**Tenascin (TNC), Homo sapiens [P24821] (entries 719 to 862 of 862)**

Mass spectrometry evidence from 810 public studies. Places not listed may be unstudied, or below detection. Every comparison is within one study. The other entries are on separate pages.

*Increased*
  formalin-fixed paraffin-embedded soft tissue sarcoma tumours from patients | leiomyosarcoma vs undifferentiated pleomorphic sarcoma | 4.1-fold (n=10)
  sputum of adults and adolescents | primary ciliary dyskinesia vs cystic fibrosis before therapy | 2.5-fold (n=29)
  sputum of people with cystic fibrosis | ELX/TEZ/IVA treatment vs baseline before treatment | 2-fold (n=23)
  intact dorsal forebrain-enriched telencephalic organoids grown from human H9 embryonic stem cells | day 90 vs day 60 | 1.9-fold (n=3)
  laser-microdissected grey matter of temporal cortex from human post-mortem brain | semantic dementia vs non-demented controls | 7.3-fold (n=22)
  post-mortem middle temporal lobe grey matter from human donors | early-onset Alzheimer's disease vs age-matched cognitively unimpaired younger controls | 2.7-fold (n=11)
  post-mortem middle temporal lobe grey matter from human donors | late-onset Alzheimer's disease vs age-matched cognitively unimpaired older controls | 3-fold (n=31)
  PMA-differentiated human THP-1 macrophages | MVA infection (4 h) vs mock-infected (4 h) | 1.6-fold (n=2)
  PMA-differentiated human THP-1 macrophages | MVA infection (12 h) vs mock-infected (12 h) | 3.7-fold (n=2)
  PMA-differentiated human THP-1 macrophages | MVA infection with cytosine arabinoside (12 h) vs mock-infected (12 h) | 3.7-fold (n=2)
  small extracellular vesicles from human triple-negative breast cancer cells | chloroquine vs untreated | 1.5-fold (n=3)
  human U251 glioblastoma cells under continuous temozolomide treatment | temozolomide for 10 days vs untreated | 1.6-fold (n=5)
  human U251 glioblastoma cells under continuous temozolomide treatment | temozolomide for 13 days vs untreated | 1.5-fold (n=5)
  human UM-Chor1 chordoma cells expressing Cas9 | TBXT-inhibiting DARPin D4 vs control DARPin E3_5, both with non-targeting sgRNA | 3.7-fold (n=3)
  human UM-Chor1 chordoma cells expressing Cas9 | TBXT-inhibiting DARPin D4 vs control DARPin E3_5, both with IGFBP3 knockout | 1.8-fold (n=3)
  urine of people in living kidney transplantation | recipients 4 weeks after transplantation vs donors before transplantation | 2-fold (n=23)
  tissue-engineered human veins | reconditioning with whole blood vs decellularized | 1.8-fold (n=15)
  decalcified lumbar vertebral cancellous bone from human cadavers | osteoblastic vs osteolytic prostate cancer bone metastasis | 1.3-fold (n=14)
  human WI-38 fibroblast cells | aging vs control | 4.7-fold

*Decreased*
  human A375 melanoma cells | BRAF inhibitor-resistant vs sensitive A375 cells | 2.3-fold (n=3)
  human A375 melanoma cells | vemurafenib (24 h) vs untreated | 1.5-fold (n=3)
  human A375 melanoma cells | riboflavin-deficient vs 1 µM riboflavin medium, 96 h | 1.6-fold (n=5)
  human A375 melanoma cells | riboflavin-deficient vs 1 µM riboflavin medium, 144 h | 2.5-fold (n=5)
  BRAF-inhibitor-resistant human A375R melanoma cells selected with PLX4032 vs human A375 melanoma cells | BRAF-inhibitor-resistant A375R vs parental A375, both DMSO-treated | 1.9-fold (n=4)
  conditioned medium of human adipocytes differentiated in culture from adipose-derived stem cells | HSL siRNA knockdown vs control GFP siRNA | 2.6-fold (n=8)
  adrenal gland tissue from children | adrenocortical tumour vs normal adrenal tissue | 2-fold (n=32)
  blood plasma of children | MIS-C fully recovered vs MIS-C acute stage | 1.7-fold (n=8)
  human carotid artery tissue | complicated lesion vs atheromatous plaque | 16-fold (n=5)
  cultured human cells (FamC set) | Torin vs DMSO | 1.6-fold (n=4)
  secreted proteins in conditioned medium of cultured human cells | STM METTL3 inhibitor vs DMSO | 2.6-fold (n=4)
  human dermal fibroblasts | DTT vs untreated | 4.2-fold (n=3)
  human dermal fibroblasts | DTT vs no DTT, both with PDGF | 3.8-fold (n=3)
  human neocortex-derived neuroepithelial stem cell cultures | 30 days of differentiation vs undifferentiated stem cells | 2.6-fold (n=3)
  human neocortex-derived neuroepithelial stem cell cultures | 60 days of differentiation vs undifferentiated stem cells | 1.6-fold (n=3)
  human neocortex-derived neuroepithelial stem cell cultures | 90 days of differentiation vs undifferentiated stem cells | 1.6-fold (n=3)
  human neocortex-derived neuroepithelial stem cell cultures | 120 days of differentiation vs undifferentiated stem cells | 14-fold (n=2)
  adipocytes differentiated in culture from stromal vascular fraction cells of human subcutaneous adipose tissue | rosiglitazone vs solvent control | 2.2-fold (n=7)
  cytoplasmic fraction of primary human foreskin fibroblasts | HSV-1 RF (3 h) vs mock | 2.2-fold (n=3)
  nuclear fraction of primary human foreskin fibroblasts | HSV-1 RF (3 h) vs mock | 3.9-fold (n=3)
  patient-derived GNS166 glioma stem cells cultured as adherent neural stem cell cultures | 5 µM FRB44 vs untreated | 2.4-fold (n=4)
  patient-derived GNS166 glioma stem cells cultured as adherent neural stem cell cultures | 5 µM FRB56 vs untreated | 5.6-fold (n=4)
  human HaCaT keratinocyte cell line | UVA irradiation (24 h) vs unirradiated | 2.1-fold (n=5)
  human HCC827 lung adenocarcinoma cells | gefitinib-resistant HCC827/GR vs parental HCC827 | quantified only in HCC827 parental (n=3)
  formalin-fixed paraffin-embedded endomyocardial biopsies from human heart | ATTR amyloidosis vs AL amyloidosis | 2.2-fold (n=28)
  immature hepatocytes (day 16 of differentiation) derived from human embryonic stem cells | HNF4A DNA-binding domain deletion vs wild type, at day 16 | 1.5-fold (n=4)
  human embryonic stem cell-derived skeletal muscle myotubes (GENEA016 line) differentiated in culture | testosterone, follistatin and myokine cocktail combined vs untreated | 1.5-fold (n=3)
  human embryonic stem cell-derived skeletal muscle myotubes (GENEA016 line) differentiated in culture | follistatin vs untreated | 2.5-fold (n=3)
  human HFE145 gastric epithelial cells | IQGAP1 knockout vs parental | 3.2-fold (n=4)
  human HT-1080 cells | NCGC-6782 (1 µM, 24 h) vs DMSO | 9.4-fold (n=4)
  proliferative early-passage human IMR90 lung fibroblasts | DMAG-17 (3 days) vs untreated | 2.2-fold (n=3)
  proliferative early-passage human IMR90 lung fibroblasts | hydrogen peroxide (2 h, lysed 24 h later) vs untreated | 2.1-fold (n=3)
  H9 human embryonic stem cells differentiating into induced neurons by NGN2 induction | day 1 vs day 0 of neuronal differentiation | 2.6-fold (n=2)
  H9 human embryonic stem cells differentiating into induced neurons by NGN2 induction | day 2 vs day 0 of neuronal differentiation | 5-fold (n=2)
  H9 human embryonic stem cells differentiating into induced neurons by NGN2 induction | day 4 vs day 0 of neuronal differentiation | 1.5-fold (n=2)
  human induced pluripotent stem cells 201B7 vs human dermal fibroblasts HDF1388 in culture | iPSC 201B7 vs parental dermal fibroblasts | 290-fold (n=3)
  human ChiPS4 induced pluripotent stem cells | ML792 (400 nM, 24 h) vs DMSO vehicle | 2.2-fold (n=4)
  human ChiPS4 induced pluripotent stem cells | ML792 (400 nM, 48 h) vs DMSO vehicle | 6.8-fold (n=4)
  human K029A melanoma cells | pitavastatin plus GGPP vs pitavastatin alone, in BRAF-inhibitor resistant cells | 6.6-fold (n=3)
  immortalized human KM155C25 skeletal muscle satellite cells | differentiation day 2 (48 h) vs proliferating myoblasts (day -1) | 1.3-fold (n=3)
  immortalized human KM155C25 skeletal muscle satellite cells | differentiation day 3 (72 h) vs proliferating myoblasts (day -1) | 1.6-fold (n=3)
  immortalized human KM155C25 skeletal muscle satellite cells | differentiation day 4 (96 h) vs proliferating myoblasts (day -1) | 1.8-fold (n=3)
  fresh-frozen tumour tissue from patients with liver or bile duct cancers | hepatocellular carcinoma vs intrahepatic cholangiocarcinoma on normal liver | 4.6-fold (n=6)
  formalin-fixed paraffin-embedded non-small cell lung cancer tissue | lung adenocarcinoma vs squamous cell carcinoma | 3.1-fold (n=14)
  conditioned medium of human LX-2 hepatic stellate cell line | TGF-β1 vs untreated | 1.5-fold (n=4)
  laser-microdissected cells from FFPE lymph node tissue of a patient with composite lymphoma | classical Hodgkin lymphoma cells vs small lymphocytic lymphoma cells | 2-fold (n=4, technical repeats)
  serum-free culture medium of human MDA-MB-231 breast cancer cells | palbociclib (7 days) vs DMSO | 2.3-fold (n=3)
  primary human myotubes differentiated in culture from skeletal muscle myoblasts in serum-free medium | IGF1 supplementation vs none, day 3 of differentiation | 1.6-fold (n=4)
  human NB1 neuroblastoma cells | ALKAL2 with lorlatinib vs ALKAL2 alone, 24 h | 6.1-fold (n=2)
  human high-grade serous ovarian cancer cells | MEK inhibitor (72 h) vs DMSO | 3.3-fold (n=3)
  human RD embryonal rhabdomyosarcoma cells | STAU1 knockdown vs control | 4.4-fold (n=3)
  human ReNcell neural stem cells differentiated into neurons | day 3 vs day 0 of neuronal induction, 2D culture | 1.8-fold (n=2)
  human ReNcell neural stem cells differentiated into neurons | day 18 vs day 0 of neuronal induction, 3D culture | 1.5-fold (n=2)
  in vitro differentiated human SGBS adipocytes | 10 µM TBBPS vs DMSO (4 days) | 1.7-fold (n=4)
  in vitro differentiated human SGBS adipocytes | 10 µM TBBPS vs DMSO (8 days) | 1.5-fold (n=4)
  human SH-SY5Y neuroblastoma cells | differentiation for 10 days vs undifferentiated, wild type | 21-fold (n=3)
  sonicate fluid from arthroplasty components removed at revision surgery from people | periprosthetic joint infection vs non-infectious arthroplasty failure | 5.8-fold (n=24)
  postoperative abdominal drain fluid from patients after pancreatic surgery | postoperative leakage vs no leakage, day 1 after surgery | 1.8-fold (n=14)
  postoperative abdominal drain fluid from patients after pancreatic surgery | postoperative leakage vs no leakage, day 3 after surgery | 1.7-fold (n=14)
  chromatin fraction of human U2OS cells | H2O2 (20 min) vs untreated | 1.6-fold (n=4)
  chromatin fraction of human U2OS cells | H2O2 (60 min) vs untreated | 1.6-fold (n=4)
  human UOK257 renal carcinoma cells | FLCN-deficient vs FLCN-reconstituted | quantified only in FLCN rescued (n=2)
  urine of adult people | CKD stage 5 vs healthy controls | 2.9-fold (n=6)
  human WI-38 fibroblasts made senescent by etoposide treatment | RAD23B siRNA vs non-targeting control siRNA, in etoposide-induced senescent cells | 1.3-fold (n=4)

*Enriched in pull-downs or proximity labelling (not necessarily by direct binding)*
  newly synthesized proteins enriched by click chemistry from culture medium of human A375 melanoma cells | AHA-labeled newly synthesized protein enrichment vs methionine-only negative control, both untreated | 4-fold (n=4)
  lysosome immunoprecipitates (LysoIP, HA-tagged) from patient-derived glioblastoma stem-like cells vs FLAG-tag control immunoprecipitates from patient-derived glioblastoma stem-like cells | HA lysosome IP vs FLAG control IP, both DMSO-treated | 5.9-fold (n=4)
  lysosome immunoprecipitates (LysoIP, HA-tagged) from patient-derived glioblastoma stem-like cells vs FLAG-tag control immunoprecipitates from patient-derived glioblastoma stem-like cells | HA lysosome IP vs FLAG control IP, both mepazine-treated | 7-fold (n=4)
  biotinylated DNA pull-downs from nuclear extracts of human glioblastoma stem cells | IQGAP3 promoter region 1 DNA pull-down vs control pull-down | 10-fold (n=2)
  biotinylated DNA pull-downs from nuclear extracts of human glioblastoma stem cells | IQGAP3 promoter region 2 DNA pull-down vs control pull-down | 11-fold (n=2)
  culture medium of human 293T cells | biotinylated glycoproteins vs non-biotinylated background, parental cells | 32-fold (n=4)
  streptavidin pull-downs of biotinylated proteins from human MRC-5/hTERT lung fibroblasts expressing TurboID fusions | IFNAR1-TurboID vs Lyn11-GFP-TurboID, no IFN-α2 | 4.2-fold (n=2)
  streptavidin pull-downs of biotinylated proteins from human MRC-5/hTERT lung fibroblasts expressing TurboID fusions | IFNAR1-TurboID vs Lyn11-GFP-TurboID, both with IFN-α2 for 60 min | 4-fold (n=3)
  streptavidin pull-downs of biotinylated proteins from human MRC-5/hTERT lung fibroblasts expressing TurboID fusions | IRF9-TurboID vs TurboID-GFP, both with IFN-α2 for 20 min | 4.5-fold (n=3)
  streptavidin pull-downs of biotinylated proteins from human MRC-5/hTERT lung fibroblasts expressing TurboID fusions | STAT1-TurboID vs TurboID-GFP, both with IFN-α2 for 20 min | 3.1-fold (n=3)
  streptavidin pull-downs of biotinylated proteins from human MRC-5/hTERT lung fibroblasts expressing TurboID fusions | STAT2-TurboID vs TurboID-GFP, both with IFN-α2 for 20 min | 3.7-fold (n=3)
  streptavidin pull-downs of newly synthesized extracellular matrix proteins from human NCI-H358 lung carcinoma cells grown in decellularized rat lung scaffolds | Ac4GalNAz-labelled pull-down vs vehicle (DMSO) pull-down | 12-fold (n=3)
  streptavidin pull-downs of newly synthesized extracellular matrix proteins from human NCI-H358 lung carcinoma cell tumoroids | Ac4GalNAz-labelled pull-down vs vehicle (DMSO) pull-down | 4.9-fold (n=4)

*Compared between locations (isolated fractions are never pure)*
  Homo sapiens ascites | EV-rich SEC fraction vs bulk protein SEC fraction | 7.4-fold higher (n=12)
  extracellular vesicles isolated by density gradient from postmortem brain tissue of individuals with Alzheimer's disease | density fraction 4 (endo-lysosomal-enriched EVs) vs fraction 1 (plasma membrane-enriched EVs) | 2.1-fold lower (n=8)
  archival FFPE triple-negative breast cancer tissue, laser-microdissected cellular neighborhoods | immune-enriched vs tumor-enriched cellular neighborhood | 7-fold lower (n=4)
  Homo sapiens cardiac progenitor cells extracellular vesicles | P1 subpopulation vs unfractionated bulk sEVs | 4.1-fold lower (n=4)
  Homo sapiens cardiac progenitor cells extracellular vesicles | P2 subpopulation vs unfractionated bulk sEVs | 3.1-fold higher (n=4)
  small extracellular vesicles from human cardiac progenitor cell cultures, SEC-separated | P1 vs P2 subpopulation | 12-fold lower (n=4)
  small extracellular vesicles from human cardiac progenitor cell cultures, SEC-separated | P3 vs P2 subpopulation | 2.1-fold lower (n=4)
  cortical brain tissue of healthy adult humans | isolated cerebral vessels vs bulk cortical tissue | 5.2-fold lower (n=4)
  Homo sapiens | cultured fibroblasts vs cultured keratinocytes | 8.1-fold higher (n=5)
  Homo sapiens culture medium | dermal fibroblasts vs adipose-derived stromal cells | 170-fold higher (n=3)
  conditioned medium of human DiFi colorectal cancer cells | exomeres vs extracellular vesicle pellet, 3D culture | 27-fold higher (n=3)
  conditioned medium of human DiFi colorectal cancer cells | supermeres vs extracellular vesicle pellet, 3D culture | 36-fold higher (n=3)
  conditioned medium of human DiFi colorectal cancer cells grown in a 3D hollow-fiber bioreactor | non-vesicular fraction vs small EVs | quantified only in Non-vesicular (n=4)
  laser-capture microdissected formalin-fixed lung tissue from humans | epithelium overlying fibroblastic foci vs IPF alveoli | 3.6-fold higher (n=11)
  Homo sapiens | fibroblastic focus vs adjacent alveoli | 110-fold higher (n=6)
  laser-capture microdissected formalin-fixed lung tissue from humans | fibroblastic foci vs IPF alveoli | 9.7-fold higher (n=12)
  Homo sapiens | fibroblasts vs iPSCs | 17-fold higher (n=3)
  Homo sapiens | foreskin fibroblasts vs H9 embryonic stem cells | 5.1-fold higher (n=3)
  Homo sapiens | foreskin fibroblasts vs HS980 embryonic stem cells | 7.2-fold higher (n=3)
  Homo sapiens foreskin fibroblasts | nuclear vs cytoplasmic fraction, mock-infected | 2.9-fold higher (n=3)
  Homo sapiens | tumor cell regions vs cancer-associated fibroblast regions | 4.5-fold lower (n=3)
  Homo sapiens | HLE cells vs PH5CH hepatocytes | 25-fold higher (n=3)
  Homo sapiens | HUVECs vs iPSCs | quantified only in iPSC (n=3)
  Homo sapiens | KURAMOCHI vs OVSAHO cells | 6.1-fold higher (n=6)
  Homo sapiens | KURAMOCHI vs NIHOVCAR3 cells | 3.8-fold higher (n=6)
  Homo sapiens | KURAMOCHI vs CAOV3 cells | 10-fold higher (n=6)
  laser-microdissected formalin-fixed paraffin-embedded lung sections from people with idiopathic pulmonary fibrosis | blood vessels vs alveoli | 2.2-fold higher (n=3)
  Homo sapiens extracellular vesicles | MDA-MB-231 exosomes vs MCF7 exosomes | 3.1-fold higher (n=4)
  extracellular vesicles from human MDA-MB-231 breast cancer cells | MoVes vs small EVs | 2.4-fold lower (n=3)
  serum-free conditioned medium of human MRC5 lung fibroblasts | extracellular vesicle fraction vs soluble factor fraction | 4.8-fold higher (n=5)
  Homo sapiens | stroma vs tumor epithelium | 13-fold higher (n=15)
  Homo sapiens prefrontal cortex | large EVs vs small EVs, both from non-demented controls | 8.4-fold lower (n=3, technical repeats)
  Homo sapiens | SCC-25 cells vs HSC-6 cells | 30-fold higher (n=3)
  Homo sapiens | skull vs pelvis | 2.4-fold higher (n=15)
  Homo sapiens | skull vs vertebra | 2.1-fold higher (n=15)
  Homo sapiens | tumor cell compartment vs stroma compartment, primary tumor | 55-fold lower (n=12)
  formalin-fixed paraffin-embedded mid-gestation human fetal brain tissue (14-16 gestational weeks) | spinal cord vs cerebral cortex | 13-fold higher (n=6)
  Homo sapiens | subacromial bursa vs supraspinatus tendon | 5.8-fold lower (n=7)
  laser-microdissected formalin-fixed post-mortem human brain tissue | white matter vs cortex in control brain | 31-fold higher (n=3)

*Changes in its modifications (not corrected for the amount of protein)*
  S70 phosphorylation (P24821): human SW837 colorectal cancer cells | MRTX1257 (72 h) vs DMSO | 2.1-fold lower (n=4)
  S70 phosphorylation (P24821): human U251 glioblastoma cells | 10 µM ALGERNON (72 h) vs untreated | 1.6-fold lower (n=4)
  S72 phosphorylation (P24821): human PANC-1 pancreatic carcinoma cells | vvDD-IL2 vaccinia virus infection vs mock | 1.9-fold higher (n=4)
  S72 phosphorylation (P24821): differentiated human SGBS adipocytes at day 12 | 2 µM rosiglitazone vs solvent control | 2.9-fold lower (n=4)
  S72 phosphorylation (P24821): human skin-derived mast cells cultured from skin | SCF (8 min) vs untreated | 1.5-fold lower (n=3)
  S72 phosphorylation (P24821): human skin-derived mast cells cultured from foreskin tissue | SCF (8 min) vs untreated | 1.5-fold lower (n=3)
  S72 phosphorylation (P24821): human SW837 colorectal cancer cells | MRTX1257 (72 h) vs DMSO | 1.8-fold lower (n=4)
  S72 phosphorylation (P24821): human U251 glioblastoma cells | 10 µM L41 (72 h) vs untreated | 2.8-fold lower (n=4)
  S72 phosphorylation (P24821): human U251 glioblastoma cells | 10 µM ALGERNON (72 h) vs untreated | 2.4-fold lower (n=4)